**Bos taurus ADP-ribosylation factor 3 (ARF3) [Q5E9I6]**

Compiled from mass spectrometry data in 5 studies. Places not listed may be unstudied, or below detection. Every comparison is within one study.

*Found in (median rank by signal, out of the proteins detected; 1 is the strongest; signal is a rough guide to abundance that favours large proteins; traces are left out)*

- blastocyst | #260 of 2300 (1 study)
- vitreous humor | #200 of 1200 (1 study)
- cerebral cortex | #200 of 1200 (1 study)
- milk | #200 of 400 (1 study)
- endometrial epithelial cells | #430 of 1700 (1 study)
- sour cream (microbial community with Bos taurus) | #210 of 400 (1 study)
- cottage cheese (microbial community with Bos taurus) | #420 of 700 (1 study)
- Brie cheese (microbial community with Bos taurus) | #880 of 1400 (1 study)

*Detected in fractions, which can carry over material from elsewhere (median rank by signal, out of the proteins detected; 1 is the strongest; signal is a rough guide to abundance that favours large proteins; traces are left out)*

- vitreous humor, extracellular vesicles | #22 of 970 (1 study)